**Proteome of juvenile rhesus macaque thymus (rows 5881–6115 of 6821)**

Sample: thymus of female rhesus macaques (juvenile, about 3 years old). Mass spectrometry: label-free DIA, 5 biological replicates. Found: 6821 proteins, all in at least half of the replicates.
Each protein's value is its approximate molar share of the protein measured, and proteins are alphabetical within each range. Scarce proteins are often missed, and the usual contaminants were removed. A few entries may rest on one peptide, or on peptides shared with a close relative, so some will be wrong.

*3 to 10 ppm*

| Gene or accession | Protein id | Protein name |
| --- | --- | --- |
| A0A1D5QPP4 | A0A1D5QPP4 |  |
| A0A1D5QWD2 | A0A1D5QWD2 |  |
| A0A1D5R8V4 | A0A1D5R8V4 |  |
| ABHD13 | A0A1D5Q9W1 | Protein ABHD13 |
| ADAL | A0A1D5R8D4 | N6-Methyl-AMP deaminase |
| AKT1S1 | F6PK02 | AKT1 substrate 1 |
| BRD1 | F6YK10 | Bromodomain containing 1 |
| C12H2orf76 | F6RLC7 | Chromosome 12 C2orf76 homolog |
| CD48 | F7AH60 | CD48 antigen |
| CDC42EP4 | F7F354 | CDC42 effector protein 4 |
| EGK_02109 | G7MFN7 | Nidogen-1 |
| EGK_04183 | G7N5H0 | Protein phosphatase |
| EGK_06006 | G7NC93 | EH domain-binding protein 1-like protein 1 |
| EGK_10300 | G7NMR5 | Plasmalemma vesicle protein 1 |
| EGK_18323 | G7MYI6 | Enhancer of rudimentary homolog |
| F6W9R6 | F6W9R6 |  |
| FXYD6 | I0FSP6 | FXYD domain-containing ion transport regulator |
| IGFBP5 | F6YKJ0 | Insulin-like growth factor-binding protein 5 |
| LRCH1 | A0A1D5R546 | Leucine rich repeats and calponin homology domain containing 1 |
| MBNL3 | F6TSP4 | Muscleblind like splicing regulator 3 |
| NKIRAS2 | F7BYD9 | NF-kappa-B inhibitor-interacting Ras-like protein 2 |
| ORC3 | A0A1D5RDA5 | Origin recognition complex subunit 3 |
| RABL2B | A0A1D5R0Y0 | RAB, member of RAS onco family like 2B |
| RNF214 | G7NCA4 | RING finger protein 214 |
| SGPP1 | F7HI51 | Sphingosine-1-phosphate phosphatase 1 |
| SNCG | G7N202 | Gamma-synuclein |
| ZNF740 | F7BR73 | Zinc finger protein 740 |

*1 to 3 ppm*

| Gene or accession | Accession | Description |
| --- | --- | --- |
| A0A1D5Q2U9 | A0A1D5Q2U9 |  |
| A0A1D5Q343 | A0A1D5Q343 |  |
| A0A1D5Q4G3 | A0A1D5Q4G3 |  |
| A0A1D5Q4I5 | A0A1D5Q4I5 |  |
| A0A1D5Q5X1 | A0A1D5Q5X1 |  |
| A0A1D5Q6Q8 | A0A1D5Q6Q8 |  |
| A0A1D5Q7M1 | A0A1D5Q7M1 |  |
| A0A1D5Q8S2 | A0A1D5Q8S2 |  |
| A0A1D5QAG0 | A0A1D5QAG0 |  |
| A0A1D5QAG3 | A0A1D5QAG3 |  |
| A0A1D5QAY6 | A0A1D5QAY6 |  |
| A0A1D5QC09 | A0A1D5QC09 |  |
| A0A1D5QCX8 | A0A1D5QCX8 | Ig-like domain-containing protein |
| A0A1D5QGK1 | A0A1D5QGK1 |  |
| A0A1D5QI23 | A0A1D5QI23 | NmrA-like family domain-containing protein 1 |
| A0A1D5QLZ3 | A0A1D5QLZ3 |  |
| A0A1D5QLZ6 | A0A1D5QLZ6 |  |
| A0A1D5QMR9 | A0A1D5QMR9 |  |
| A0A1D5QWV9 | A0A1D5QWV9 |  |
| A0A1D5R0J5 | A0A1D5R0J5 |  |
| A0A1D5R622 | A0A1D5R622 |  |
| A0A1D5R6L0 | A0A1D5R6L0 |  |
| A0A1D5R6V8 | A0A1D5R6V8 |  |
| A0A1D5RFY4 | A0A1D5RFY4 |  |
| A0A1D5RG09 | A0A1D5RG09 |  |
| A0A1D5RJR6 | A0A1D5RJR6 |  |
| ABCA1 | G7NEL5 | P-type phospholipid transporter |
| ACOT11 | A0A1D5Q0H6 | Acyl-CoA thioesterase 11 |
| ADCY5 | A0A1D5QWQ7 | Adenylate cyclase type 5 |
| AFTPH | F7H927 | Aftiphilin |
| ALG3 | A0A1D5QZL3 | Dol-P-Man:Man(5)GlcNAc(2)-PP-Dol alpha-1,3-mannosyltransferase |
| ANAPC1 | A0A1D5QRW3 | Anaphase-promoting complex subunit 1 |
| ARMCX1 | F7HDD4 | Armadillo repeat containing X-linked 1 |
| ARSA | F6ZZT5 | Arylsulfatase A |
| ARSB | A0A1D5RJP5 | Arylsulfatase B |
| ATG16L1 | F7E8Q7 | Autophagy-related protein 16-1 |
| ATP6V0C | F6QD23 | V-type proton ATPase proteolipid subunit |
| AXL | A0A1D5Q330 | Tyrosine-protein kinase receptor UFO |
| B3GAT3 | A0A1D5QBV5 | Galactosylgalactosylxylosylprotein 3-beta-glucuronosyltransferase |
| BCL2L11 | F7HHA7 | BCL2 like 11 |
| BTNL9 | H9H5E7 | RING-type E3 ubiquitin transferase |
| C14orf101 | G7MXZ6 | Transmembrane protein 260 |
| C1R | H9FZ50 | Complement C1r subcomponent |
| CCDC51 | G7MIQ4 | Coiled-coil domain containing 51 |
| CCDC86 | F7HTL3 | Coiled-coil domain-containing protein 86 |
| CCNT1 | G7N6U5 | Cyclin-T1 |
| CD1D | F6TR81 | CD1d molecule |
| CDK17 | F7ATI3 | cyclin-dependent kinase |
| CEBPZ | F7GTT7 | CCAAT/enhancer-binding protein zeta |
| CENPL | F6UIF7 | Centromere protein L |
| CEP192 | H9ZAN6 | Centrosomal protein of 192 kDa |
| CIAO2B | F7GLS5 | Cytosolic iron-sulfur assembly component 2B |
| COL5A1 | A0A1D5QCT7 | Collagen type V alpha 1 chain |
| COL5A3 | A0A1D5QWA5 | Collagen type V alpha 3 chain |
| CYP2S1 | F6Z1D0 | Cytochrome P450 |
| DCLK1 | F7CZB2 | Serine/threonine-protein kinase DCLK1 |
| DDX55 | A0A1D5Q7K6 | ATP-dependent RNA helicase |
| DGLUCY | F6S686 | D-glutamate cyclase, mitochondrial |
| DIS3L | A0A1D5QZF3 | DIS3-like exonuclease 1 |
| DLG3 | F6SE42 | Discs large MAGUK scaffold protein 3 |
| DNAJC1 | F7GZD6 | DnaJ homolog subfamily C member 1 |
| DOCK7 | A0A1D5RKC4 | Dedicator of cytokinesis 7 |
| DST | F6R9Z1 | Dystonin |
| EGK_02151 | G7MFR9 | ATP-binding cassette sub-family B member 10, mitochondrial |
| EGK_07544 | G7NFB2 | Reversion-inducing cysteine-rich protein with Kazal motifs |
| EGK_10094 | G7NKZ8 | Ferredoxin-2, mitochondrial |
| EGK_10625 | G7NNM6 | Periaxin |
| EGK_11884 | G7MJ92 | Phosphatidylinositol 4,5-bisphosphate 3-kinase catalytic subunit alpha isoform |
| EGK_12014 | G7MJJ4 | Hermansky-Pudlak syndrome 3 protein homolog |
| EGK_13950 | G7MLX1 | ELK domain-containing protein |
| EGK_14194 | G7MMN7 | Protein mono-ADP-ribosyltransferase PARP12 |
| EGK_14438 | G7MQH9 | Phenylalanine--tRNA ligase, mitochondrial |
| EGK_18277 | G7MY99 | Nesprin-2 |
| EGK_19313 | G7N072 | Protein THEM6 |
| EGK_20513 | G7NRG2 | Eukaryotic peptide chain release factor GTP-binding subunit ERF3B |
| ERCC1 | A0A1D5Q468 | DNA excision repair protein ERCC-1 |
| EXPH5 | F6R301 | Exophilin 5 |
| F6SD50 | F6SD50 |  |
| F6X9Y3 | F6X9Y3 |  |
| F6XRL0 | F6XRL0 |  |
| F7DQV4 | F7DQV4 |  |
| F7F1U1 | F7F1U1 |  |
| F7FVD5 | F7FVD5 |  |
| F7FXZ5 | F7FXZ5 |  |
| F7GYP6 | F7GYP6 |  |
| F7H239 | F7H239 |  |
| F7H3Z3 | F7H3Z3 |  |
| F7H6A0 | F7H6A0 |  |
| F7HPD6 | F7HPD6 |  |
| F7HRG6 | F7HRG6 |  |
| F7HS59 | F7HS59 | Uncharacterized protein |
| FAM8A1 | F6V9F3 | Family with sequence similarity 8 member A1 |
| FOXJ3 | F7C0R5 | Forkhead box J3 |
| FRMD8 | A0A1D5QDW9 | FERM domain-containing protein 8 |
| G7N8I5 | G7N8I5 |  |
| GID8 | F6U494 | GID complex subunit 8 homolog |
| GLE1 | A0A1D5QE51 | mRNA export factor GLE1 |
| GNMT | F7CZP8 | Glycine N-methyltransferase |
| GNPNAT1 | F7BLF8 | Glucosamine 6-phosphate N-acetyltransferase |
| GPAM | F6QCL8 | Glycerol-3-phosphate acyltransferase 1, mitochondrial |
| GPLD1 | F7H5Q6 | Phosphatidylinositol-glycan-specific phospholipase D |
| GUF1 | A0A1D5Q9V5 | GTP binding elongation factor GUF1 |
| H9H4U1 | H9H4U1 | Ig-like domain-containing protein |
| HABP2 | F7DAC5 | Factor VII-activating protease |
| HAUS4 | A0A1D5Q609 | HAUS augmin like complex subunit 4 |
| HEATR5B | A0A1D5REU2 | HEAT repeat-containing protein 5B |
| IDUA | H9FER1 | Alpha-L-iduronidase |
| IGFBP6 | G7N736 | Insulin-like growth factor-binding protein 6 |
| IGHMBP2 | H9EYR6 | DNA-binding protein SMUBP-2 |
| INPPL1 | H9F5V6 | Phosphatidylinositol 3,4,5-trisphosphate 5-phosphatase 2 |
| IPO13 | G7MGL9 | Importin-13 |
| IPO8 | A0A1D5Q2J2 | Importin 8 |
| IREB2 | G7MYF9 | Iron-responsive element-binding protein 2 |
| ITGA9 | F6T4B4 | Integrin alpha-9 |
| KATNB1 | G7NPV4 | Katanin p80 WD40 repeat-containing subunit B1 |
| KMO | A0A1D5QS97 | Kynurenine 3-monooxygenase |
| KPTN | F7GBT2 | Kaptin, actin binding protein |
| KRIT1 | A0A1D5Q0D0 | Krev interaction trapped protein 1 |
| LDAH | F6ZP20 | Lipid droplet-associated hydrolase |
| LENG8 | A0A1D5R593 | Leukocyte receptor cluster member 8 |
| LGALSL | F6QMT0 | Galectin |
| LIAS | F6RMC6 | Lipoyl synthase, mitochondrial |
| LOC718510 | A0A1D5Q4A4 | Phospholipase A2 group IVC |
| LRPAP1 | F7DRI7 | LDL receptor related protein associated protein 1 |
| LRRC1 | A0A1D5QZY0 | Leucine-rich repeat-containing protein 1 |
| LRRC41 | A0A1D5RAR6 | Leucine-rich repeat-containing protein 41 |
| LRRC8A | F7E1A8 | Volume-regulated anion channel subunit LRRC8A |
| MARF1 | F7EVN5 | Meiosis regulator and mRNA stability factor 1 |
| MCL1 | F7HUE9 | Induced myeloid leukemia cell differentiation protein Mcl-1 isoform 1 |
| MEIS2 | A0A1D5QPT6 | Meis homeobox 2 |
| METTL13 | F7FCI4 | eEF1A lysine and N-terminal methyltransferase |
| MFGE8 | A0A1D5RK38 | Milk fat globule EGF and factor V/VIII domain containing |
| MICALL2 | F7E845 | MICAL like 2 |
| MINK1 | A0A1D5Q0J9 | non-specific serine/threonine protein kinase |
| MMP14 | F7GFT1 | Matrix metalloproteinase-14 |
| MRPL57 | F6VXN0 | Mitochondrial ribosomal protein L57 |
| MRPS18C | G8F181 | Small ribosomal subunit protein bS18m |
| MTCH2 | A0A1D5RG12 | Mitochondrial carrier homolog 2 |
| MTMR12 | F7H4A7 | Myotubularin-related protein 12 |
| MTX3 | A0A1D5RFI6 | Metaxin |
| MUL1 | F7EZL0 | Mitochondrial ubiquitin ligase activator of NFKB 1 |
| NADSYN1 | F7B8T2 | Glutamine-dependent NAD(+) synthetase |
| NBAS | A0A1D5RIU4 | NBAS subunit of NRZ tethering complex |
| NCKAP1 | F7BW72 | Nck-associated protein 1 |
| NDC80 | F6YD88 | Kinetochore protein NDC80 |
| NFRKB | F6TH40 | Nuclear factor related to kappa-B-binding protein |
| NGDN | F7G0P4 | Neuroguidin |
| NLRC3 | F6STG5 | NLR family CARD domain containing 3 |
| NOC3L | F7GTD9 | Nucleolar complex protein 3 homolog |
| NQO2 | F6THB0 | Ribosyldihydronicotinamide dehydrogenase [quinone] |
| NUDT1 | F7ES13 | Oxidized purine nucleoside triphosphate hydrolase |
| OCRL | F7EWX0 | Inositol polyphosphate 5-phosphatase OCRL |
| ORC5 | F7HFP9 | Origin recognition complex subunit 5 |
| OS9 | A0A1D5R2E5 | Endoplasmic reticulum lectin |
| PADI4 | A0A1D5R090 | Peptidyl arginine deiminase 4 |
| PAPLN | F6WT50 | Papilin |
| PCNT | F6S0J0 | Pericentrin |
| PCOLCE | A0A1D5QS54 | Procollagen C-endopeptidase enhancer 1 |
| PDRG1 | F6SXT9 | p53 and DNA damage-regulated protein 1 |
| PIGK | F6V958 | GPI-anchor transamidase |
| PKN2 | F7C0E0 | Serine/threonine-protein kinase N2 |
| PLA2G4A | F7EEZ1 | Phospholipase A2 |
| PPFIA1 | A0A1D5Q833 | PTPRF interacting protein alpha 1 |
| PPP6R2 | A0A1D5QL01 | Protein phosphatase 6 regulatory subunit 2 |
| PRMT6 | F7H1A9 | Protein arginine N-methyltransferase 6 |
| PTK2 | A0A1D5Q106 | Focal adhesion kinase 1 |
| QSOX1 | H9FXR1 | Sulfhydryl oxidase |
| QSOX2 | F7AGY8 | Sulfhydryl oxidase |
| RAB32 | F7H6R5 | Ras-related protein Rab |
| RASA3 | F6SWS4 | Ras GTPase-activating protein 3 |
| RGP1 | F7GRM3 | RGP1 homolog, RAB6A GEF complex partner 1 |
| RRP1 | F7EQP3 | Ribosomal RNA processing 1 |
| RTF2 | F7GNQ2 | Replication termination factor 2 |
| S100B | F7ANQ9 | Protein S100 |
| SCYL2 | F7HDE5 | SCY1-like protein 2 |
| SLC12A6 | F6TMR9 | Solute carrier family 12 member 6 |
| SLC15A3 | F7G7B5 | Solute carrier family 15 member 3 |
| SLC17A5 | G7MPQ9 | Sialin |
| SLC27A2 | F7G4F8 | long-chain-fatty-acid--CoA ligase |
| SLC27A3 | F7D3J7 | long-chain-fatty-acid--CoA ligase |
| SLC29A3 | F7HSE2 | Solute carrier family 29 member 3 |
| SLC35E1 | F7GVS2 | Solute carrier family 35 member E1 |
| SMC5 | F7HRW6 | Structural maintenance of chromosomes protein 5 |
| SMIM7 | A0A1D5QHY7 | Mediator of RNA polymerase II transcription subunit 26 |
| SNCA | G7MTE2 | Alpha-synuclein |
| SNX20 | H9Z569 | Sorting nexin 20 |
| SOWAHC | F7GZJ1 | Sosondowah ankyrin repeat domain family member C |
| SPART | F6YG32 | Spartin |
| SPATA13 | A0A1D5Q1F9 | Spermatosis associated 13 |
| SPTLC2 | A0A1D5Q2N7 | serine C-palmitoyltransferase |
| SUMF2 | A0A1D5Q203 | Sulfatase modifying factor 2 |
| TADA1 | A0A1D5R141 | Transcriptional adapter 1 |
| TAF3 | F6X0V0 | Transcription initiation factor TFIID subunit 3 |
| TM7SF2 | G7NCG0 | Delta(14)-sterol reductase TM7SF2 |
| TMEM68 | F6SPE5 | Transmembrane protein 68 |
| TPK1 | F7F874 | Thiamine pyrophosphokinase |
| TRAPPC9 | A0A1D5QZJ0 | Trafficking protein particle complex subunit 9 |
| TREX1 | A0A1D5QH68 | exodeoxyribonuclease III |
| TRIM26 | Q5TM56 | Tripartite motif-containing protein 26 |
| TRMT5 | A0A1I7Q472 | tRNA (guanine(37)-N1)-methyltransferase |
| TRPV2 | F6T5E0 | Transient receptor potential cation channel subfamily V member 2 |
| TTC27 | F7HF56 | Tetratricopeptide repeat protein 27 |
| UBAC1 | F7C939 | UBA domain containing 1 |
| VCPKMT | A0A1D5QPX5 | Protein N-lysine methyltransferase METTL21D |
| WDR13 | F6S8M5 | WD repeat-containing protein 13 |
| YIF1B | F6XG22 | Protein YIF1 |
| ZNF563 | F6PP08 | Zinc finger protein 44 |
| ZWILCH | F7GNH0 | Protein zwilch |